## Importin subunit alpha (APZ42_027868) in Daphnia magna

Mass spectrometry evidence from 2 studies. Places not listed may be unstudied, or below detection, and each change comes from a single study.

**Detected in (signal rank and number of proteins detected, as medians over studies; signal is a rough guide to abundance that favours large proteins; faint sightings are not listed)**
- whole body — rank 730 of 4400 (1 study)
- whole organism — rank 850 of 2300 (1 study)
- gut — rank 1500 of 5000 (1 study)